Title: Mus musculus Na(+)/H(+) exchange regulatory cofactor NHE-RF3 (Pdzk1)

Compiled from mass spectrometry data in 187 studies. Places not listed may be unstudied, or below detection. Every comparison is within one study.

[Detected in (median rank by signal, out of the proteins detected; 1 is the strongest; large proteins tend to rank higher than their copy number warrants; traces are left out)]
  kidney  #100 of 4600 (29 studies, middle half 48 to 120)
  kidney cortex  #70 of 1700 (2 studies, 56 to 84)
  kidney tubules  #160 of 6100 (2 studies, 150 to 180)
  kidney (Mus musculus with Mouse kidney parvovirus)  #110 of 2100 (1 study)
  glomerulus  #270 of 4200 (5 studies, 110 to 1000)
  urine  #120 of 600 (6 studies, 21 to 320)
  small intestine  #400 of 5200 (3 studies, 280 to 900)
  mini-oocytes  #460 of 6000 (1 study)
  germinal vesicle oocytes  #370 of 3800 (2 studies, 340 to 390)
  full-grown oocytes  #350 of 3200 (2 studies, 260 to 450)
  abscess interface (Mus musculus with Staphylococcus aureus)  #350 of 2200 (1 study)
  intestine  #590 of 6000 (4 studies, 250 to 1200)
  MII oocytes  #560 of 5200 (3 studies, 550 to 760)
  1-cell embryo  #380 of 2000 (2 studies, 360 to 390)
  metaphase II oocytes  #340 of 1600 (1 study)
  late 2-cell embryo  #620 of 5200 (2 studies, 540 to 690)
  late 1-cell embryo  #630 of 5200 (2 studies, 530 to 730)
  2-cell embryo  #400 of 1800 (2 studies, 340 to 450)
  sperm  #600 of 4200 (3 studies, 340 to 680)
  small intestine epithelium  #610 of 4200 (2 studies, 480 to 730)
  oocytes  #420 of 2000 (8 studies, middle half 320 to 550)
  4-cell embryo  #420 of 1700 (4 studies, 280 to 540)
  8-cell embryo  #470 of 1900 (4 studies, 310 to 710)
  kidney glomerulus  #1100 of 8800 (1 study)
  liver  #800 of 4500 (94 studies, middle half 500 to 1000)
  morula  #610 of 2400 (4 studies, 400 to 820)
  hepatocytes  #950 of 5300 (4 studies, 530 to 1600)
  jejunum  #950 of 4500 (4 studies, 280 to 1700)
  oocytes and preimplantation embryos  #770 of 2600 (1 study)
  blastocyst  #1000 of 4300 (4 studies, 580 to 1700)
  glomeruli  #1700 of 9700 (1 study)
  kidney abscess (Mus musculus with Staphylococcus aureus)  #870 of 2100 (1 study)
  ileum  #1500 of 6100 (1 study)
  MH22a cells  #1700 of 6300 (1 study)
  renal proximal tubule cells  #1000 of 2000 (1 study)
  mammary xenograft tumor (Homo sapiens with Mus musculus)  #2100 of 8100 (1 study)
  embryo  #1700 of 5400 (2 studies, 880 to 2500)
  primary hepatocytes  #1600 of 4900 (2 studies, 1600 to 1700)
  testis  #2300 of 5900 (3 studies, 570 to 4500)
  CGR8 cells  #3300 of 6000 (1 study)
  MIN6 cells  #4800 of 8300 (1 study)
  subcutaneous adipose tissue  #5500 of 8700 (1 study)

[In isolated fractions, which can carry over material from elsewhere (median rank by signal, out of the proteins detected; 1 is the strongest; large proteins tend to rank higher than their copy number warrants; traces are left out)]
  kidney, extracted fraction  #7 of 2300 (1 study)
  kidney, integral membranes  #13 of 1700 (1 study)
  kidney, nuclear extract  #350 of 7200 (1 study)
  liver, post-nuclear supernatant  #290 of 3800 (1 study)
  primary hepatocytes, insoluble fraction  #260 of 2200 (1 study)
  kidney tubular epithelial cells, mitochondria  #270 of 1400 (1 study)
  liver, mitochondria  #370 of 2100 (2 studies, 230 to 520)
  liver, cytoplasm  #760 of 6600 (1 study)
  primary hepatocytes, culture medium  #710 of 2900 (1 study)
  liver, nuclear extract  #1300 of 6500 (1 study)
  liver, membranes  #1000 of 3500 (1 study)

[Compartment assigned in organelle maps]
  plasma membrane  liver

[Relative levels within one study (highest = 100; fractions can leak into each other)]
  germinal vesicle oocytes 100, metaphase II oocytes 96, 8-cell embryo 91, 2-cell embryo 91, down to blastocyst 11
  kidney 100, liver 29, skeletal muscle 27, telencephalon 25, down to spleen 21
  kidney 100, liver 21, brain 9
  kidney 100
  4-cell embryo 100, late 1-cell embryo 99, MII oocytes 95, late 2-cell embryo 92, down to blastocyst 30
  kidney 100, liver 19, brain 8
  kidney 100, liver 14, small intestine 9

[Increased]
  mouse embryonic stem cell-derived gastruloids; 48 h vs 0 h: quantified only in 48 h (n=3)
  kidney of C57BL/6J mice; 4 weeks vs 1 week of age: 3.1x (n=10)
  cytoplasmic fraction of livers from 3-month-old C57BL/6 mice; p62 S351A knock-in vs p62 wild type, both with hepatocyte Atg7 knockout: 2x
  cytoplasmic fraction of livers from 3-month-old C57BL/6 mice; p62 T352A knock-in vs p62 wild type, both with hepatocyte Atg7 knockout: 1.9x
  oocytes isolated from mouse ovaries; postnatal day 5 vs day 2: 1.9x (n=6)

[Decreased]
  blastocysts from C57BL/6J female x PWK/PhJ male mice, cultured in vitro from 8-cell embryos vs full-grown oocytes of C57BL/6J female mice; blastocyst vs full-grown oocyte: 1.8x (n=2)
  duodenum of adult MCPT5WT x ST2f/f littermate control mice; Hpb infection (day 14) vs naive, in control mice: 4.9x (n=4)
  kidney lysosomal fractions of mice; AEP knockout vs wild type: 1.6x (n=3)
  kidney of adult mice; unilateral ureteral obstruction vs sham operation: 16x (n=5)
  kidney of male mice; ischemia-reperfusion injury vs sham, both on control diet: 1.5x (n=3)
  kidney of mice with hepatocyte-specific Uox deletion and control mice; liver-specific Uox knockout vs control: 1.5x (n=6)
  mitochondria isolated from liver of adult C3H/HeJ mice; DEN-induced tumor vs saline-treated liver: 2.2x (n=8)
  mitochondria isolated from liver of adult C3H/HeJ mice; DEN-induced tumor vs nontumor tissue of DEN-treated mice: 2x (n=9)
  livers of 5-week-old HyD-LIR flox/flox mice; hepatocyte-specific HyD-LIR-Venus expression (Alb-Cre) vs HyD-LIR flox/flox control without Cre: 1.6x
  ultrapure mitochondria isolated from liver of adult male C57BL/6N mice on a chow diet; IMT vs vehicle, both on a chow diet: 1.6x (n=3)
  livers of adult female mice after 24 h fasting; hepatocyte Tsc1 knockout with RagA GTP vs wild type: 2.1x (n=4)
  liver of mice; Suox knockout vs wild type: 1.5x (n=5)
  peptidisc membrane protein library from liver of mice; high-fat diet with ethanol in drinking water vs untreated: 2.9x (n=3)
  liver of mice; liver-specific Lonp1 knockout vs wild type: 1.9x (n=3)
  cytoplasmic fraction of livers from 3-month-old C57BL/6 mice; hepatocyte-specific Atg7 knockout vs control: 2.8x
  MM134 human lobular carcinoma cell xenograft tumours grown intraductally in mouse mammary glands; ovariectomy with vehicle vs intact mice with vehicle: 8x (n=5)
  mouse MH22a hepatoma cells; tirapazamine-resistant subline (kept in 5 µM tirapazamine) vs parental line: 1.6x (n=3)
  oocyte-like cells (mini-oocytes) induced in culture from mouse embryonic stem cells vs fully grown oocytes collected from ovaries of mice; 4F mini-oocytes (day 21) vs in vivo fully grown oocytes: 2.3x (n=3)
  oocyte-like cells (mini-oocytes) induced in culture from mouse embryonic stem cells vs fully grown oocytes collected from ovaries of mice; 8F mini-oocytes (day 21) vs in vivo fully grown oocytes: 2x (n=3)
  primary hepatocytes isolated from liver of adult male C57BL/6NTac mice and 2D-cultured vs liver of adult male C57BL/6NTac mice; 24 h 2D culture of primary hepatocytes vs whole liver: 1.6x (n=8)
  testis of six-week-old male C57 mice; NHWD870 (4 mg/kg, 3 weeks) vs untreated: 1.4x (n=3)

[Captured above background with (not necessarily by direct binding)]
  ChIP pull-downs of crosslinked chromatin from mouse liver; TRF2 ChIP vs IgG ChIP: quantified only in TRF2 ChIP (n=4)

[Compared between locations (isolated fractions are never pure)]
  Mus musculus; kidney vs brain: 11x higher (n=2)
  Mus musculus; kidney vs brain: 12x higher (n=2)
  Mus musculus nuclear extract; kidney vs liver, ZT4: 4.7x higher (n=3)
  Mus musculus nuclear extract; kidney vs liver, ZT7: 8.1x higher (n=3)
  Mus musculus nuclear extract; kidney vs liver, ZT10: 4.8x higher (n=3)
  Mus musculus; abscess vs cortex, 4 days post infection: 18x lower (n=3)
  Mus musculus; abscess vs cortex, 10 days post infection: 7.7x lower (n=2)
  hepatocytes sorted by CD73 and E-cadherin from mouse liver; lobule layer 8 vs lobule layer 1: 1.8x lower (n=5)
  Mus musculus; liver vs kidney: 3.5x lower (n=4)
  Mus musculus; liver vs brain: 2.3x higher (n=2)
  Mus musculus membranes; lung vs liver: quantified only in Liver untreated (n=3)
  Mus musculus nuclear extract; lung vs liver, ZT10: quantified only in Liver ZT10 (n=3)
  Mus musculus; epithelial cell-enriched fraction vs whole jejunum tissue: 3x higher (n=9)